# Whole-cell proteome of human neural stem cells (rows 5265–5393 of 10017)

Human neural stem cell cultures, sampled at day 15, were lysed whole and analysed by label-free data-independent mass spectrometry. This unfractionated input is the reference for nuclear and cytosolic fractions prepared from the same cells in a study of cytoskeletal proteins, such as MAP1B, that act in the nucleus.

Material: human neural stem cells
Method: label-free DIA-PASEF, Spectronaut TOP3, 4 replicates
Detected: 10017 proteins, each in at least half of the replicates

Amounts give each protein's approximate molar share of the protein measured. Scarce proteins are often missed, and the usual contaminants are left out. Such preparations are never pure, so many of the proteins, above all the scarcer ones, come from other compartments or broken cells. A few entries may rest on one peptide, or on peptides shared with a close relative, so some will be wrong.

| Rank | Gene | Protein | Share (ppm) | Seen in | Annotated in |
| --- | --- | --- | --- | --- | --- |
| 5265 | PSENEN | Gamma-secretase subunit PEN-2 | 25 | 4/4 | endoplasmic reticulum and Golgi |
| 5266 | PRMT7 | Protein arginine N-methyltransferase 7 | 25 | 4/4 | cytoplasm and cytosol |
| 5267 | RAB28 | Ras-related protein Rab-28 | 25 | 4/4 | cell membrane and cytoplasm |
| 5268 | SMYD3 | Histone-lysine N-methyltransferase SMYD3 | 25 | 4/4 | cytoplasm and nucleus |
| 5269 | FAM234A | Protein FAM234A | 25 | 4/4 | membrane |
| 5270 | BANF1 | Barrier-to-autointegration factor | 25 | 4/4 | nucleus and chromosome |
| 5271 | ANKLE2 | Ankyrin repeat and LEM domain-containing protein 2 | 25 | 4/4 | endoplasmic reticulum |
| 5272 | CHMP7 | Charged multivesicular body protein 7 | 25 | 4/4 | cytoplasm and nucleus |
| 5273 | PLXDC2 | Plexin domain-containing protein 2 | 25 | 4/4 | membrane |
| 5274 | TXNDC15 | Thioredoxin domain-containing protein 15 | 25 | 4/4 | cell projection and cilium membrane |
| 5275 | CDC40 | Pre-mRNA-processing factor 17 | 25 | 4/4 | nucleus |
| 5276 | MGAT1 | Alpha-1,3-mannosyl-glycoprotein 2-beta-N-acetylglucosaminyltransferase | 25 | 4/4 | Golgi and cytoplasm |
| 5277 | DYM | Dymeclin | 25 | 4/4 | cytoplasm and Golgi |
| 5278 | HMBOX1 | Homeobox-containing protein 1 | 25 | 4/4 | nucleus and cytoplasm |
| 5279 | TIMP3 | Metalloproteinase inhibitor 3 | 25 | 3/4 | secreted and extracellular space |
| 5280 | GPR107 | Protein GPR107 | 25 | 4/4 | cell membrane and Golgi |
| 5281 | SP3 | Transcription factor Sp3 | 25 | 4/4 | nucleus and pml body |
| 5282 | NOTCH2 | Neurogenic locus notch homolog protein 2 | 25 | 4/4 | cell membrane and nucleus |
| 5283 | ACOT8 | Acyl-coenzyme A thioesterase 8 | 25 | 4/4 | peroxisome |
| 5284 | SORL1 | Sortilin-related receptor | 25 | 4/4 | Golgi and endosome membrane |
| 5285 | TGIF2 | Homeobox protein TGIF2 | 25 | 4/4 | nucleus |
| 5286 | EML3 | Echinoderm microtubule-associated protein-like 3 | 25 | 4/4 | cytoplasm and cytoskeleton |
| 5287 | DHRS11 | Dehydrogenase/reductase SDR family member 11 | 25 | 4/4 | secreted |
| 5288 | GPRASP2 | G-protein coupled receptor-associated sorting protein 2 | 25 | 4/4 |  |
| 5289 | IFT81 | Intraflagellar transport protein 81 homolog | 25 | 4/4 | cell projection and cilium |
| 5290 | FBXO2 | F-box only protein 2 | 25 | 4/4 | cytoplasm and microsome membrane |
| 5291 | MPV17 | Mitochondrial inner membrane protein Mpv17 | 25 | 4/4 | mitochondrion |
| 5292 | PTX3 | Pentraxin-related protein PTX3 | 25 | 4/4 | secreted |
| 5293 | BRCA1 | Breast cancer type 1 susceptibility protein | 25 | 4/4 | nucleus and chromosome |
| 5294 | GALT | Galactose-1-phosphate uridylyltransferase | 25 | 4/4 |  |
| 5295 | DEGS1 | Sphingolipid delta(4)-desaturase DES1 | 25 | 4/4 | mitochondrion and endoplasmic reticulum |
| 5296 | MDM1 | Nuclear protein MDM1 | 25 | 4/4 | nucleus and cytoplasm |
| 5297 | POLR1E | DNA-directed RNA polymerase I subunit RPA49 | 25 | 4/4 | nucleus and nucleolus |
| 5298 | DNMBP | Dynamin-binding protein | 25 | 4/4 | cytoplasm and Golgi |
| 5299 | PHPT1 | 14 kDa phosphohistidine phosphatase | 25 | 4/4 | cytoplasm |
| 5300 | TASOR | Protein TASOR | 25 | 4/4 | nucleus and chromosome |
| 5301 | MLLT11 | Protein AF1q | 25 | 4/4 | nucleus and cytoplasm |
| 5302 | WDR55 | WD repeat-containing protein 55 | 25 | 4/4 | nucleus and nucleolus |
| 5303 | HRAS | GTPase HRas | 25 | 4/4 | cell membrane and Golgi |
| 5304 | RIPK1 | Receptor-interacting serine/threonine-protein kinase 1 | 25 | 4/4 | cytoplasm and cell membrane |
| 5305 | RPL22L1 | Ribosomal protein eL22-like | 24 | 4/4 |  |
| 5306 | GDAP2 | Ganglioside-induced differentiation-associated protein 2 | 24 | 4/4 |  |
| 5307 | STARD4 | StAR-related lipid transfer protein 4 | 24 | 4/4 |  |
| 5308 | LIAS | Lipoyl synthase, mitochondrial | 24 | 4/4 | mitochondrion |
| 5309 | ARPIN | Arpin | 24 | 4/4 | cell projection and lamellipodium |
| 5310 | CCDC85C | Coiled-coil domain-containing protein 85C | 24 | 4/4 | cell junction and tight junction |
| 5311 | MAN2A2 | Alpha-mannosidase 2x | 24 | 4/4 | Golgi |
| 5312 | NUDT16 | U8 snoRNA-decapping enzyme | 24 | 4/4 | nucleus and nucleoplasm |
| 5313 | FBXL19 | F-box/LRR-repeat protein 19 | 24 | 4/4 | cytoplasm and nucleus |
| 5314 | FUT11 | GDP-fucose protein O-fucosyltransferase 4 | 24 | 4/4 | endoplasmic reticulum |
| 5315 | MYO10 | Unconventional myosin-X | 24 | 4/4 | cytoplasm and cytosol |
| 5316 | RHPN1 | Rhophilin-1 | 24 | 4/4 |  |
| 5317 | DVL3 | Segment polarity protein dishevelled homolog DVL-3 | 24 | 4/4 | cytoplasm |
| 5318 | NCOA3 | Nuclear receptor coactivator 3 | 24 | 4/4 | cytoplasm and nucleus |
| 5319 | SCO2 | Protein SCO2 homolog, mitochondrial | 24 | 4/4 | mitochondrion |
| 5320 | ZNF777 | Zinc finger protein 777 | 24 | 4/4 | nucleus |
| 5321 | PARS2 | Probable proline--tRNA ligase, mitochondrial | 24 | 4/4 | mitochondrion |
| 5322 | SIN3B | Paired amphipathic helix protein Sin3b | 24 | 4/4 | nucleus |
| 5323 | CNNM4 | Metal transporter CNNM4 | 24 | 4/4 | cell membrane |
| 5324 | SLC35F6 | Solute carrier family 35 member F6 | 24 | 4/4 | mitochondrion and lysosome |
| 5325 | HMGN4 | High mobility group nucleosome-binding domain-containing protein 4 | 24 | 4/4 | nucleus |
| 5326 | METTL21A | Protein N-lysine methyltransferase METTL21A | 24 | 4/4 | cytoplasm |
| 5327 | IDH3A | Isocitrate dehydrogenase [NAD] subunit alpha, mitochondrial | 24 | 4/4 | mitochondrion |
| 5328 | RAD54B | DNA repair and recombination protein RAD54B | 24 | 4/4 | nucleus |
| 5329 | HSD17B11 | Estradiol 17-beta-dehydrogenase 11 | 24 | 4/4 | endoplasmic reticulum and lipid droplet |
| 5330 | AMZ2 | Archaemetzincin-2 | 24 | 4/4 |  |
| 5331 | ZNF629 | Zinc finger protein 629 | 24 | 4/4 | nucleus |
| 5332 | DNA2 | DNA replication ATP-dependent helicase/nuclease DNA2 | 24 | 4/4 | nucleus and mitochondrion |
| 5333 | TLK2 | Serine/threonine-protein kinase tousled-like 2 | 24 | 4/4 | nucleus and nucleoplasm |
| 5334 | PRKD2 | Serine/threonine-protein kinase D2 | 24 | 4/4 | cytoplasm and cell membrane |
| 5335 | MTF2 | Metal-response element-binding transcription factor 2 | 24 | 4/4 | nucleus |
| 5336 | E2F5 | Transcription factor E2F5 | 24 | 4/4 | nucleus |
| 5337 | FGF13 | Fibroblast growth factor 13 | 24 | 4/4 | nucleus and cytoplasm |
| 5338 | SLC49A4 | Solute carrier family 49 member 4 | 24 | 4/4 | lysosome |
| 5339 | DHX34 | Probable ATP-dependent RNA helicase DHX34 | 24 | 4/4 |  |
| 5340 | KHDRBS3 | KH domain-containing, RNA-binding, signal transduction-associated protein 3 | 24 | 4/4 | nucleus |
| 5341 | YTHDF1 | YTH domain-containing family protein 1 | 24 | 4/4 | cytoplasm and p-body |
| 5342 | PLEKHF1 | Pleckstrin homology domain-containing family F member 1 | 24 | 4/4 | nucleus and cytoplasm |
| 5343 | MVB12B | Multivesicular body subunit 12B | 24 | 4/4 | endosome and late endosome membrane |
| 5344 | LRCH2 | Leucine-rich repeat and calponin homology domain-containing protein 2 | 24 | 4/4 |  |
| 5345 | FRYL | Protein furry homolog-like | 24 | 4/4 |  |
| 5346 | CREBBP | CREB-binding protein | 24 | 4/4 | cytoplasm and nucleus |
| 5347 | KHDRBS2 | KH domain-containing, RNA-binding, signal transduction-associated protein 2 | 24 | 4/4 | nucleus |
| 5348 | GIGYF1 | GRB10-interacting GYF protein 1 | 24 | 4/4 |  |
| 5349 | SLC25A20 | Mitochondrial carnitine/acylcarnitine carrier protein | 24 | 4/4 | mitochondrion |
| 5350 | STARD7 | StAR-related lipid transfer protein 7, mitochondrial | 24 | 4/4 | mitochondrion |
| 5351 | DTNA | Dystrobrevin alpha | 24 | 4/4 | cytoplasm and synapse |
| 5352 | LPCAT4 | Lysophospholipid acyltransferase LPCAT4 | 24 | 4/4 | endoplasmic reticulum |
| 5353 | OLFML2A | Olfactomedin-like protein 2A | 24 | 4/4 | secreted |
| 5354 | ABLIM1 | Actin-binding LIM protein 1 | 24 | 4/4 | cytoplasm and cytoskeleton |
| 5355 | FHOD1 | FH1/FH2 domain-containing protein 1 | 24 | 4/4 | cytoplasm and cytoskeleton |
| 5356 | SNN | Stannin | 24 | 4/4 | mitochondrion |
| 5357 | PAK1IP1 | p21-activated protein kinase-interacting protein 1 | 24 | 4/4 | nucleus and nucleolus |
| 5358 | SLC39A7 | Zinc transporter SLC39A7 | 24 | 4/4 | endoplasmic reticulum and Golgi |
| 5359 | SOS1 | Son of sevenless homolog 1 | 24 | 4/4 |  |
| 5360 | HECTD4 | Probable E3 ubiquitin-protein ligase HECTD4 | 24 | 4/4 | membrane |
| 5361 | CACUL1 | CDK2-associated and cullin domain-containing protein 1 | 24 | 4/4 |  |
| 5362 | TRPT1 | tRNA 2'-phosphotransferase 1 | 24 | 4/4 |  |
| 5363 | CTNNAL1 | Alpha-catulin | 24 | 4/4 | cytoplasm and cytoskeleton |
| 5364 | INPP5K | Inositol polyphosphate 5-phosphatase K | 24 | 4/4 | endoplasmic reticulum and cytoplasm |
| 5365 | RAB3C | Ras-related protein Rab-3C | 24 | 4/4 | cell membrane |
| 5366 | RETREG2 | Reticulophagy regulator 2 | 24 | 4/4 | endoplasmic reticulum |
| 5367 | MRPL51 | Large ribosomal subunit protein mL51 | 24 | 4/4 | mitochondrion |
| 5368 | SLC22A17 | Solute carrier family 22 member 17 | 24 | 4/4 | cell membrane and vacuole |
| 5369 | ADAM9 | Disintegrin and metalloproteinase domain-containing protein 9 | 24 | 4/4 | cell membrane and secreted |
| 5370 | SP9 | Transcription factor Sp9 | 24 | 4/4 | nucleus |
| 5371 | MRPS16 | Small ribosomal subunit protein bS16m | 24 | 4/4 | mitochondrion |
| 5372 | TSTD1 | Thiosulfate:glutathione sulfurtransferase | 24 | 4/4 | cytoplasm and perinuclear region |
| 5373 | NR2C2 | Nuclear receptor subfamily 2 group C member 2 | 24 | 4/4 | nucleus |
| 5374 | GUK1 | Guanylate kinase | 24 | 4/4 | photoreceptor inner segment and cytoplasm |
| 5375 | ADAM22 | Disintegrin and metalloproteinase domain-containing protein 22 | 24 | 4/4 | cell membrane and cell projection |
| 5376 | NEU1 | Sialidase-1 | 24 | 4/4 | lysosome and cell membrane |
| 5377 | PJA2 | E3 ubiquitin-protein ligase Praja-2 | 24 | 4/4 | cytoplasm and cell membrane |
| 5378 | HID1 | Protein HID1 | 24 | 4/4 | cytoplasm and Golgi |
| 5379 | NIP7 | 60S ribosome subunit biogenesis protein NIP7 homolog | 24 | 4/4 | nucleus and nucleolus |
| 5380 | TMEM53 | Transmembrane protein 53 | 24 | 4/4 | nucleus |
| 5381 | FLVCR1 | Choline/ethanolamine transporter FLVCR1 | 24 | 4/4 | cell membrane and mitochondrion |
| 5382 | FOXJ3 | Forkhead box protein J3 | 24 | 4/4 | nucleus |
| 5383 | USP1 | Ubiquitin carboxyl-terminal hydrolase 1 | 24 | 4/4 | nucleus |
| 5384 | HDGFL3 | Hepatoma-derived growth factor-related protein 3 | 24 | 4/4 | nucleus |
| 5385 | FIGNL2 | Fidgetin-like protein 2 | 24 | 4/4 | cytoplasm and cell cortex |
| 5386 | SLC7A6OS | Probable RNA polymerase II nuclear localization protein SLC7A6OS | 24 | 4/4 | cytoplasm and nucleus |
| 5387 | WLS | Protein wntless homolog | 24 | 4/4 | Golgi and cytoplasmic vesicle membrane |
| 5388 | CDK5RAP2 | CDK5 regulatory subunit-associated protein 2 | 24 | 4/4 | cytoplasm and cytoskeleton |
| 5389 | NTHL1 | Endonuclease III-like protein 1 | 24 | 4/4 | nucleus and mitochondrion |
| 5390 | CCN2 | CCN family member 2 | 24 | 4/4 | secreted and extracellular space |
| 5391 | GABARAPL1 | Gamma-aminobutyric acid receptor-associated protein-like 1 | 24 | 4/4 | cytoplasmic vesicle and autophagosome |
| 5392 | FASTKD5 | FAST kinase domain-containing protein 5, mitochondrial | 24 | 4/4 | mitochondrion |
| 5393 | SPATA33 | Spermatogenesis-associated protein 33 | 24 | 4/4 | cytoplasm and cytosol |